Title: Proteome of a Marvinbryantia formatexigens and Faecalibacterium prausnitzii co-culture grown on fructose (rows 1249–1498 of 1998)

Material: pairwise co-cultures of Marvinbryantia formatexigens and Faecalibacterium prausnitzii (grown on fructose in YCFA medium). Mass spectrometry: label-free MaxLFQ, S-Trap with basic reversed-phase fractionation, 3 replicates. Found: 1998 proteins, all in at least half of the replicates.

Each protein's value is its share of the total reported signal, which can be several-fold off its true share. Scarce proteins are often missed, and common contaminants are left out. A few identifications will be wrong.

  EET58255.1, histidine triad domain protein from Marvinbryantia formatexigens; 67 ppm
  EET60055.1, GTP-binding protein YchF from Marvinbryantia formatexigens; 67 ppm
  EET60133.1, valine--tRNA ligase from Marvinbryantia formatexigens; 67 ppm
  WP_099357220.1, S1 RNA-binding domain-containing protein from Faecalibacterium prausnitzii; 67 ppm
  WP_099357325.1, sodium ion-translocating decarboxylase subunit beta from Faecalibacterium prausnitzii; 67 ppm
  EET60716.1, ethanolamine utilization protein EutA from Marvinbryantia formatexigens; 66 ppm
  WP_035393427.1, acetyltransferase from Faecalibacterium prausnitzii; 66 ppm
  WP_157747387.1, extracellular solute-binding protein from Faecalibacterium prausnitzii; 66 ppm
  EET59180.1, aminopeptidase I zinc metalloprotease (M18) from Marvinbryantia formatexigens; 66 ppm
  EET60174.1, UDP-galactopyranose mutase from Marvinbryantia formatexigens; 66 ppm
  WP_005930182.1, NADP-dependent isocitrate dehydrogenase from Faecalibacterium prausnitzii; 65 ppm
  EET59730.1, YbaK/proline--tRNA ligase associated domain protein from Marvinbryantia formatexigens; 65 ppm
  WP_005936512.1, CPBP family intramembrane metalloprotease from Faecalibacterium prausnitzii; 65 ppm
  WP_099357290.1, YgiQ family radical SAM protein from Faecalibacterium prausnitzii; 65 ppm
  WP_005932854.1, GNAT family N-acetyltransferase from Faecalibacterium prausnitzii; 65 ppm
  WP_005936151.1, deoxynucleoside kinase from Faecalibacterium prausnitzii; 65 ppm
  WP_005934433.1, lipolytic enzyme, G-D-S-L from Faecalibacterium prausnitzii; 65 ppm
  EET60932.1, argininosuccinate lyase from Marvinbryantia formatexigens; 65 ppm
  EET60659.1, glucose-1-phosphate thymidylyltransferase from Marvinbryantia formatexigens; 65 ppm
  EET62254.1, glutamate--ammonia ligase, catalytic domain protein from Marvinbryantia formatexigens; 65 ppm
  WP_005934960.1, hypothetical protein from Faecalibacterium prausnitzii; 65 ppm
  WP_035394849.1, glycosyl transferase from Faecalibacterium prausnitzii; 65 ppm
  WP_035394341.1, AraC family transcriptional regulator from Faecalibacterium prausnitzii; 65 ppm
  EET59199.1, pyridine nucleotide-disulfide oxidoreductase from Marvinbryantia formatexigens; 64 ppm
  WP_005934838.1, LacI family transcriptional regulator from Faecalibacterium prausnitzii; 64 ppm
  EET58549.1, aspartate carbamoyltransferase, regulatory subunit from Marvinbryantia formatexigens; 64 ppm
  WP_005928869.1, N-acetyl-gamma-glutamyl-phosphate reductase from Faecalibacterium prausnitzii; 64 ppm
  WP_005932946.1, hypothetical protein from Faecalibacterium prausnitzii; 64 ppm
  WP_005933128.1, YlxR family protein from Faecalibacterium prausnitzii; 64 ppm, seen in 2 of 3
  EET59506.1, Tex-like protein N-terminal domain protein from Marvinbryantia formatexigens; 64 ppm
  WP_005928716.1, HAD family phosphatase from Faecalibacterium prausnitzii; 64 ppm
  EET62786.1, hydrolase, alpha/beta domain protein from Marvinbryantia formatexigens; 64 ppm
  EET59583.1, glycosyl hydrolase, family 18 from Marvinbryantia formatexigens; 64 ppm
  WP_035394619.1, lysozyme M1 (1,4-beta-N-acetylmuramidase) from Faecalibacterium prausnitzii; 64 ppm
  WP_035394006.1, Zn-dependent alcohol dehydrogenase from Faecalibacterium prausnitzii; 64 ppm, seen in 2 of 3
  EET60967.1, iron-only hydrogenase maturation rSAM protein HydG from Marvinbryantia formatexigens; 63 ppm
  EET60181.1, hypothetical protein BRYFOR_07741 from Marvinbryantia formatexigens; 63 ppm, seen in 2 of 3
  WP_005929026.1, efflux RND transporter permease subunit from Faecalibacterium prausnitzii; 63 ppm
  EET59592.1, hypothetical protein BRYFOR_08450 from Marvinbryantia formatexigens; 63 ppm
  WP_005933951.1, prolipoprotein diacylglyceryl transferase from Faecalibacterium prausnitzii; 63 ppm
  EET61098.1, hypothetical protein BRYFOR_06742 from Marvinbryantia formatexigens; 63 ppm
  WP_005935040.1, carboxypeptidase M32 from Faecalibacterium prausnitzii; 62 ppm
  EET61285.1, peptidase M16 inactive domain protein, partial from Marvinbryantia formatexigens; 62 ppm
  EET59009.1, UvrD/REP helicase, partial from Marvinbryantia formatexigens; 62 ppm
  WP_005929259.1, heavy metal-binding domain-containing protein from Faecalibacterium prausnitzii; 62 ppm
  WP_005933523.1, sugar ABC transporter permease from Faecalibacterium prausnitzii; 62 ppm, seen in 2 of 3
  EET60213.1, acetyltransferase, GNAT family from Marvinbryantia formatexigens; 62 ppm, seen in 2 of 3
  EET60194.1, ribosomal protein L11 methyltransferase from Marvinbryantia formatexigens; 62 ppm, seen in 2 of 3
  WP_035395021.1, sugar kinase from Faecalibacterium prausnitzii; 62 ppm
  EET60600.1, putative excinuclease ABC, A subunit from Marvinbryantia formatexigens; 62 ppm
  WP_035393866.1, ABC transporter ATP-binding protein from Faecalibacterium prausnitzii; 62 ppm
  WP_005934201.1, DNA repair protein RecN from Faecalibacterium prausnitzii; 62 ppm
  EET62312.1, ferredoxin from Marvinbryantia formatexigens; 62 ppm
  WP_099357336.1, insulinase family protein from Faecalibacterium prausnitzii; 62 ppm
  EET61686.1, ribosome biogenesis GTPase Der from Marvinbryantia formatexigens; 61 ppm
  WP_099357178.1, ABC transporter ATP-binding protein from Faecalibacterium prausnitzii; 61 ppm
  EET58906.1, DNA gyrase, B subunit from Marvinbryantia formatexigens; 61 ppm
  EET61566.1, 3-dehydroquinate synthase from Marvinbryantia formatexigens; 61 ppm
  EET60975.1, asparagine synthase (glutamine-hydrolyzing) from Marvinbryantia formatexigens; 61 ppm
  WP_005930594.1, DUF4981 domain-containing protein from Faecalibacterium prausnitzii; 61 ppm
  WP_005930465.1, 2-hydroxyglutaryl-CoA dehydratase from Faecalibacterium prausnitzii; 61 ppm
  EET58889.1, ParB-like protein from Marvinbryantia formatexigens; 61 ppm
  WP_005929339.1, ornithine carbamoyltransferase from Faecalibacterium prausnitzii; 60 ppm
  WP_005930152.1, aminotransferase class V-fold PLP-dependent enzyme from Faecalibacterium prausnitzii; 60 ppm
  WP_005936523.1, Lrp/AsnC family transcriptional regulator from Faecalibacterium prausnitzii; 60 ppm
  EET60613.1, ribonucleoside-diphosphate reductase, adenosylcobalamin-dependent from Marvinbryantia formatexigens; 60 ppm
  EET60188.1, CHAP domain protein from Marvinbryantia formatexigens; 60 ppm
  WP_005931509.1, tRNA (adenosine(37)-N6)-threonylcarbamoyltransferase complex dimerization subunit type 1 TsaB from Faecalibacterium prausnitzii; 60 ppm
  WP_005931105.1, glycosyl transferase from Faecalibacterium prausnitzii; 60 ppm
  WP_099357309.1, ABC transporter ATP-binding protein from Faecalibacterium prausnitzii; 60 ppm
  WP_005929178.1, ParA family protein from Faecalibacterium prausnitzii; 60 ppm
  EET62333.1, precorrin-4 C(11)-methyltransferase from Marvinbryantia formatexigens; 59 ppm
  EET58558.1, prephenate dehydratase from Marvinbryantia formatexigens; 59 ppm
  WP_005931664.1, ABC transporter substrate-binding protein from Faecalibacterium prausnitzii; 59 ppm
  EET62349.1, porphyrin biosynthesis protein HemD from Marvinbryantia formatexigens; 59 ppm
  WP_050762765.1, helix-turn-helix transcriptional regulator from Faecalibacterium prausnitzii; 59 ppm, seen in 2 of 3
  EET58508.1, DNA repair protein RecN from Marvinbryantia formatexigens; 59 ppm
  WP_005932044.1, nucleoid-associated protein from Faecalibacterium prausnitzii; 59 ppm
  WP_005932176.1, DUF3783 domain-containing protein from Faecalibacterium prausnitzii; 59 ppm, seen in 2 of 3
  WP_005929453.1, ABC transporter ATP-binding protein from Faecalibacterium prausnitzii; 58 ppm
  EET62095.1, oligoendopeptidase, M3 family from Marvinbryantia formatexigens; 58 ppm
  EET62530.1, aldose 1-epimerase from Marvinbryantia formatexigens; 58 ppm
  WP_005928914.1, branched-chain amino acid aminotransferase from Faecalibacterium prausnitzii; 58 ppm
  EET62167.1, response regulator receiver domain protein from Marvinbryantia formatexigens; 58 ppm, seen in 2 of 3
  EET62115.1, exodeoxyribonuclease III from Marvinbryantia formatexigens; 58 ppm, seen in 2 of 3
  WP_005932585.1, AAA family ATPase from Faecalibacterium prausnitzii; 58 ppm
  WP_005929049.1, 16S rRNA (cytidine(1402)-2'-O)-methyltransferase from Faecalibacterium prausnitzii; 58 ppm
  WP_005928761.1, hypothetical protein from Faecalibacterium prausnitzii; 58 ppm
  WP_035394063.1, peptide chain release factor 1 from Faecalibacterium prausnitzii; 57 ppm
  WP_005932296.1, acyl carrier protein from Faecalibacterium prausnitzii; 57 ppm, seen in 2 of 3
  EET58660.1, 4-alpha-glucanotransferase from Marvinbryantia formatexigens; 57 ppm
  EET61626.1, Respiratory-chain NADH dehydrogenase 24 Kd subunit from Marvinbryantia formatexigens; 57 ppm, seen in 2 of 3
  EET58569.1, ABC transporter, substrate-binding protein, family 3 from Marvinbryantia formatexigens; 57 ppm
  EET61515.1, Hsp20/alpha crystallin family protein from Marvinbryantia formatexigens; 57 ppm
  EET60630.1, phosphodiesterase family protein from Marvinbryantia formatexigens; 56 ppm
  WP_005936598.1, AAA family ATPase from Faecalibacterium prausnitzii; 56 ppm
  WP_035394248.1, LCP family protein from Faecalibacterium prausnitzii; 56 ppm
  WP_005931030.1, NAD(+) synthase from Faecalibacterium prausnitzii; 56 ppm
  WP_005934848.1, anaerobic ribonucleoside-triphosphate reductase from Faecalibacterium prausnitzii; 56 ppm
  EET60215.1, acetylglutamate kinase from Marvinbryantia formatexigens; 56 ppm
  EET62318.1, transcription termination factor Rho from Marvinbryantia formatexigens; 56 ppm
  EET58681.1, endopeptidase La from Marvinbryantia formatexigens; 56 ppm
  EET58804.1, di-trans,poly-cis-decaprenylcistransferase from Marvinbryantia formatexigens; 56 ppm, seen in 2 of 3
  WP_005931769.1, ABC transporter permease from Faecalibacterium prausnitzii; 56 ppm, seen in 2 of 3
  WP_005935229.1, hypothetical protein from Faecalibacterium prausnitzii; 56 ppm
  WP_005934485.1, CYTH domain-containing protein from Faecalibacterium prausnitzii; 56 ppm
  WP_035393471.1, histidine phosphatase family protein from Faecalibacterium prausnitzii; 55 ppm
  WP_005932875.1, class I SAM-dependent methyltransferase from Faecalibacterium prausnitzii; 55 ppm
  WP_005931873.1, hypothetical protein from Faecalibacterium prausnitzii; 55 ppm
  EET59759.1, hypothetical protein BRYFOR_08375 from Marvinbryantia formatexigens; 55 ppm, seen in 2 of 3
  WP_005929310.1, NAD(P)/FAD-dependent oxidoreductase from Faecalibacterium prausnitzii; 55 ppm
  WP_097771956.1, NAD-dependent DNA ligase LigA from Faecalibacterium prausnitzii; 55 ppm
  WP_005930997.1, ABC transporter permease from Faecalibacterium prausnitzii; 55 ppm
  WP_005933147.1, asparagine synthase B from Faecalibacterium prausnitzii; 55 ppm
  EET62907.1, ABC transporter, ATP-binding protein from Marvinbryantia formatexigens; 55 ppm
  WP_005929346.1, dihydroxy-acid dehydratase from Faecalibacterium prausnitzii; 55 ppm
  EET58507.1, arginine repressor from Marvinbryantia formatexigens; 54 ppm, seen in 2 of 3
  EET58112.1, hypothetical protein BRYFOR_09930 from Marvinbryantia formatexigens; 54 ppm
  WP_005929060.1, gamma carbonic anhydrase family protein from Faecalibacterium prausnitzii; 54 ppm
  EET61881.1, TrkA N-terminal domain protein from Marvinbryantia formatexigens; 54 ppm
  WP_005929247.1, type III pantothenate kinase from Faecalibacterium prausnitzii; 54 ppm
  EET59714.1, YbaK/EbsC protein from Marvinbryantia formatexigens; 54 ppm, seen in 2 of 3
  EET62836.1, phosphotransferase enzyme family from Marvinbryantia formatexigens; 54 ppm
  WP_035394152.1, Dabb family protein from Faecalibacterium prausnitzii; 54 ppm, seen in 2 of 3
  WP_005934426.1, carbohydrate ABC transporter permease from Faecalibacterium prausnitzii; 54 ppm, seen in 2 of 3
  WP_005931366.1, ABC transporter substrate-binding protein from Faecalibacterium prausnitzii; 54 ppm
  WP_035393378.1, response regulator transcription factor from Faecalibacterium prausnitzii; 53 ppm
  WP_035393742.1, Gfo/Idh/MocA family oxidoreductase from Faecalibacterium prausnitzii; 53 ppm
  WP_005933082.1, ATP synthase F1 subunit gamma from Faecalibacterium prausnitzii; 53 ppm, seen in 2 of 3
  EET61624.1, hydrogenase, Fe-only from Marvinbryantia formatexigens; 53 ppm
  WP_005932315.1, magnesium transporter from Faecalibacterium prausnitzii; 53 ppm, seen in 2 of 3
  WP_097770577.1, cyclodeaminase/cyclohydrolase family protein from Faecalibacterium prausnitzii; 53 ppm
  WP_005933011.1, Rpn family recombination-promoting nuclease/putative transposase from Faecalibacterium prausnitzii; 53 ppm
  WP_005933909.1, glutamate synthase subunit beta from Faecalibacterium prausnitzii; 53 ppm
  EET62844.1, putative N-acetylmannosamine-6-phosphate epimerase from Marvinbryantia formatexigens; 53 ppm
  EET58822.1, capsular exopolysaccharide family from Marvinbryantia formatexigens; 53 ppm
  EET61749.1, DNA-directed DNA polymerase from Marvinbryantia formatexigens; 53 ppm
  WP_005932700.1, 23S rRNA (adenine(2503)-C(2))-methyltransferase RlmN from Faecalibacterium prausnitzii; 53 ppm
  WP_005935909.1, hypothetical protein from Faecalibacterium prausnitzii; 52 ppm
  EET60183.1, hypothetical protein BRYFOR_07743 from Marvinbryantia formatexigens; 52 ppm
  EET59772.1, RNA methyltransferase, TrmH family, group 3 from Marvinbryantia formatexigens; 52 ppm
  EET62804.1, 4Fe-4S binding domain protein from Marvinbryantia formatexigens; 52 ppm
  EET61008.1, tRNA-guanine transglycosylase from Marvinbryantia formatexigens; 52 ppm
  EET59400.1, CBS domain protein from Marvinbryantia formatexigens; 52 ppm, seen in 2 of 3
  WP_005936540.1, bifunctional homocysteine S-methyltransferase/methylenetetrahydrofolate reductase from Faecalibacterium prausnitzii; 52 ppm
  EET61819.1, hypothetical protein BRYFOR_06011 from Marvinbryantia formatexigens; 52 ppm, seen in 2 of 3
  EET59494.1, putative glycoprotease GCP from Marvinbryantia formatexigens; 52 ppm
  WP_099357354.1, DNA-binding protein from Faecalibacterium prausnitzii; 52 ppm
  EET60665.1, hypothetical protein BRYFOR_07490 from Marvinbryantia formatexigens; 52 ppm, seen in 2 of 3
  EET60535.1, hypothetical protein BRYFOR_07352 from Marvinbryantia formatexigens; 52 ppm
  WP_099357272.1, HAMP domain-containing histidine kinase from Faecalibacterium prausnitzii; 52 ppm
  EET59992.1, AMP-binding enzyme from Marvinbryantia formatexigens; 52 ppm
  EET62781.1, glycosyl hydrolase, family 31 from Marvinbryantia formatexigens; 51 ppm
  EET58806.1, 1-deoxy-D-xylulose 5-phosphate reductoisomerase from Marvinbryantia formatexigens; 51 ppm
  WP_005934889.1, response regulator transcription factor from Faecalibacterium prausnitzii; 51 ppm
  EET60702.1, BMC domain protein from Marvinbryantia formatexigens; 51 ppm
  EET61383.1, NAD dependent epimerase/dehydratase family protein from Marvinbryantia formatexigens; 51 ppm, seen in 2 of 3
  WP_005934926.1, Nif3-like dinuclear metal center hexameric protein from Faecalibacterium prausnitzii; 51 ppm
  EET61234.1, HflK protein from Marvinbryantia formatexigens; 51 ppm
  EET60079.1, glutamate racemase from Marvinbryantia formatexigens; 51 ppm
  WP_005932182.1, Cys-tRNA(Pro) deacylase from Faecalibacterium prausnitzii; 51 ppm
  WP_099357247.1, histidinol dehydrogenase from Faecalibacterium prausnitzii; 51 ppm
  WP_097771968.1, NAD(+)/NADH kinase from Faecalibacterium prausnitzii; 51 ppm
  EET60271.1, putative phage tail component domain protein from Marvinbryantia formatexigens; 51 ppm
  EET58300.1, anaerobic ribonucleoside-triphosphate reductase from Marvinbryantia formatexigens; 50 ppm
  EET60608.1, hypothetical protein BRYFOR_07426 from Marvinbryantia formatexigens; 50 ppm
  EET60708.1, putative ATP:cob(I)alamin adenosyltransferase from Marvinbryantia formatexigens; 50 ppm
  WP_005933432.1, bifunctional (p)ppGpp synthetase/guanosine-3',5'-bis(diphosphate) 3'-pyrophosphohydrolase from Faecalibacterium prausnitzii; 50 ppm
  EET60547.1, hypothetical protein BRYFOR_07364 from Marvinbryantia formatexigens; 50 ppm
  EET60979.1, DNA ligase (NAD+) from Marvinbryantia formatexigens; 50 ppm
  WP_005932868.1, ABC-F family ATP-binding cassette domain-containing protein from Faecalibacterium prausnitzii; 50 ppm
  WP_163397094.1, ABC transporter ATP-binding protein from Faecalibacterium prausnitzii; 50 ppm
  EET59985.1, beta-galactosidase trimerization domain protein from Marvinbryantia formatexigens; 50 ppm
  EET61939.1, metallo-beta-lactamase domain protein from Marvinbryantia formatexigens; 49 ppm, seen in 2 of 3
  EET62583.1, acetyltransferase, GNAT family from Marvinbryantia formatexigens; 49 ppm, seen in 2 of 3
  EET62087.1, radical SAM protein, TatD family-associated from Marvinbryantia formatexigens; 49 ppm
  EET62152.1, alpha amylase, catalytic domain protein from Marvinbryantia formatexigens; 49 ppm
  WP_035394038.1, Stp1/IreP family PP2C-type Ser/Thr phosphatase from Faecalibacterium prausnitzii; 49 ppm
  WP_097770458.1, Cof-type HAD-IIB family hydrolase from Faecalibacterium prausnitzii; 49 ppm
  WP_005935137.1, glycosyltransferase from Faecalibacterium prausnitzii; 49 ppm
  EET61681.1, ABC transporter, ATP-binding protein from Marvinbryantia formatexigens; 49 ppm
  WP_035394927.1, ATP-binding domain-containing protein from Faecalibacterium prausnitzii; 49 ppm
  WP_005929368.1, recombinase family protein from Faecalibacterium prausnitzii; 48 ppm
  WP_005929166.1, tRNA uridine-5-carboxymethylaminomethyl(34) synthesis enzyme MnmG from Faecalibacterium prausnitzii; 48 ppm
  WP_005932972.1, aminotransferase class I/II-fold pyridoxal phosphate-dependent enzyme from Faecalibacterium prausnitzii; 48 ppm
  EET62689.1, 4-phosphoerythronate dehydrogenase from Marvinbryantia formatexigens; 48 ppm, seen in 2 of 3
  WP_005922666.1, ThiF family adenylyltransferase from Faecalibacterium prausnitzii; 48 ppm
  WP_005934956.1, acyl--CoA ligase from Faecalibacterium prausnitzii; 48 ppm
  WP_005935549.1, RNA methyltransferase from Faecalibacterium prausnitzii; 48 ppm
  WP_099357327.1, endolytic transglycosylase MltG from Faecalibacterium prausnitzii; 48 ppm
  EET62860.1, pyrroline-5-carboxylate reductase from Marvinbryantia formatexigens; 48 ppm
  WP_005934516.1, C39 family peptidase from Faecalibacterium prausnitzii; 48 ppm, seen in 2 of 3
  EET58175.1, flavin reductase from Marvinbryantia formatexigens; 48 ppm
  EET60186.1, GTP-binding protein LepA from Marvinbryantia formatexigens; 48 ppm
  WP_035394343.1, 23S rRNA (uracil(1939)-C(5))-methyltransferase RlmD from Faecalibacterium prausnitzii; 48 ppm
  WP_005934866.1, Holliday junction branch migration DNA helicase RuvB from Faecalibacterium prausnitzii; 48 ppm
  EET62802.1, oxidoreductase, aldo/keto reductase family protein from Marvinbryantia formatexigens; 48 ppm
  EET62642.1, ABC transporter, permease protein from Marvinbryantia formatexigens; 48 ppm
  WP_099357312.1, molybdopterin molybdotransferase MoeA from Faecalibacterium prausnitzii; 48 ppm
  WP_005929847.1, BREX-1 system adenine-specific DNA-methyltransferase PglX from Faecalibacterium prausnitzii; 48 ppm
  WP_099357252.1, exonuclease domain-containing protein from Faecalibacterium prausnitzii; 47 ppm
  EET58575.1, tetratricopeptide repeat protein from Marvinbryantia formatexigens; 47 ppm
  EET59181.1, glyoxalase family protein from Marvinbryantia formatexigens; 47 ppm, seen in 2 of 3
  WP_005929682.1, hypothetical protein from Faecalibacterium prausnitzii; 47 ppm, seen in 2 of 3
  WP_035393308.1, tRNA threonylcarbamoyladenosine dehydratase from Faecalibacterium prausnitzii; 47 ppm
  WP_005930185.1, pyridoxal phosphate-dependent aminotransferase from Faecalibacterium prausnitzii; 47 ppm
  EET61586.1, aluminum resistance protein from Marvinbryantia formatexigens; 47 ppm, seen in 2 of 3
  EET61456.1, kinase, PfkB family from Marvinbryantia formatexigens; 47 ppm
  EET59498.1, universal bacterial protein YeaZ from Marvinbryantia formatexigens; 46 ppm
  WP_035394114.1, QueT transporter family protein from Faecalibacterium prausnitzii; 46 ppm, seen in 2 of 3
  WP_005929481.1, glycerophosphodiester phosphodiesterase from Faecalibacterium prausnitzii; 46 ppm
  WP_005933443.1, coproporphyrinogen dehydrogenase HemZ from Faecalibacterium prausnitzii; 46 ppm
  EET58603.1, glycosyl hydrolase family 2, sugar binding domain protein from Marvinbryantia formatexigens; 46 ppm
  EET62026.1, DNA polymerase III, delta' subunit from Marvinbryantia formatexigens; 46 ppm, seen in 2 of 3
  EET61535.1, Obg family GTPase CgtA, partial from Marvinbryantia formatexigens; 46 ppm
  WP_005933837.1, homoserine kinase from Faecalibacterium prausnitzii; 45 ppm
  WP_005936481.1, sporulation protein SpoIID from Faecalibacterium prausnitzii; 45 ppm
  WP_035393431.1, glycosyltransferase from Faecalibacterium prausnitzii; 45 ppm
  EET59786.1, ABC transporter, ATP-binding protein from Marvinbryantia formatexigens; 45 ppm
  EET58550.1, aspartate carbamoyltransferase from Marvinbryantia formatexigens; 45 ppm, seen in 2 of 3
  EET58760.1, EDD domain protein, DegV family from Marvinbryantia formatexigens; 45 ppm
  WP_035393394.1, aminoacyl-tRNA hydrolase from Faecalibacterium prausnitzii; 45 ppm
  WP_005932725.1, glutamate-5-semialdehyde dehydrogenase from Faecalibacterium prausnitzii; 45 ppm
  EET60533.1, hypothetical protein BRYFOR_07350 from Marvinbryantia formatexigens; 45 ppm
  WP_005933106.1, transcription repressor NadR from Faecalibacterium prausnitzii; 45 ppm
  WP_005934713.1, putative ABC transporter permease from Faecalibacterium prausnitzii; 44 ppm, seen in 2 of 3
  WP_035394420.1, DUF2961 domain-containing protein from Faecalibacterium prausnitzii; 44 ppm, seen in 2 of 3
  EET59409.1, ABC transporter, ATP-binding protein from Marvinbryantia formatexigens; 44 ppm
  WP_005934582.1, alpha/beta fold hydrolase from Faecalibacterium prausnitzii; 44 ppm
  EET58648.1, ABC transporter, ATP-binding protein from Marvinbryantia formatexigens; 44 ppm, seen in 2 of 3
  EET58263.1, chaperonin HslO from Marvinbryantia formatexigens; 44 ppm, seen in 2 of 3
  EET62361.1, hypothetical protein BRYFOR_05394 from Marvinbryantia formatexigens; 44 ppm
  WP_005928946.1, DEAD/DEAH box helicase family protein from Faecalibacterium prausnitzii; 44 ppm, seen in 2 of 3
  WP_005922680.1, hypothetical protein from Faecalibacterium prausnitzii; 44 ppm
  EET59495.1, ribonuclease Z from Marvinbryantia formatexigens; 44 ppm
  WP_035393775.1, histidine phosphatase family protein from Faecalibacterium prausnitzii; 44 ppm
  WP_005932819.1, spermidine/putrescine ABC transporter substrate-binding protein from Faecalibacterium prausnitzii; 44 ppm
  EET62512.1, six-Cys-in-45 modification radical SAM protein from Marvinbryantia formatexigens; 44 ppm
  EET62741.1, putative sgc region protein SgcQ from Marvinbryantia formatexigens; 44 ppm
  WP_005931111.1, glycosyltransferase family 2 protein from Faecalibacterium prausnitzii; 43 ppm, seen in 2 of 3
  WP_005931740.1, Fic family protein from Faecalibacterium prausnitzii; 43 ppm
  EET59197.1, TIGR00299 family protein from Marvinbryantia formatexigens; 43 ppm, seen in 2 of 3
  EET60047.1, protein phosphatase 2C from Marvinbryantia formatexigens; 43 ppm
  WP_005928458.1, hypothetical protein from Faecalibacterium prausnitzii; 43 ppm
  WP_035393761.1, ribonuclease HI from Faecalibacterium prausnitzii; 43 ppm
  EET58561.1, polyphosphate kinase 1 from Marvinbryantia formatexigens; 43 ppm
  EET62732.1, oxidoreductase, aldo/keto reductase family protein from Marvinbryantia formatexigens; 43 ppm
  EET59196.1, hypothetical protein BRYFOR_08910 from Marvinbryantia formatexigens; 43 ppm
  WP_005934595.1, restriction endonuclease EcoRI from Faecalibacterium prausnitzii; 43 ppm
  EET58602.1, glycosyl hydrolase family 2, sugar binding domain protein from Marvinbryantia formatexigens; 43 ppm